# Drosophila melanogaster Trmt61 – tRNA (adenine(58)-N(1))-methyltransferase catalytic subunit TRMT61A

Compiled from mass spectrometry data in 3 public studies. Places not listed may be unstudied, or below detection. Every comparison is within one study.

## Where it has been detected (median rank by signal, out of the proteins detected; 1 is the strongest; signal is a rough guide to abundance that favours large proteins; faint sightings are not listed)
• S2R+ cells; #1900 of 4200 (1 study)
• prepupa; #2500 of 6900 (1 study)

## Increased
• 0 h RPF vs -4 h RPF, in midguts of w1118 Drosophila melanogaster animals: 2.1x (n=4)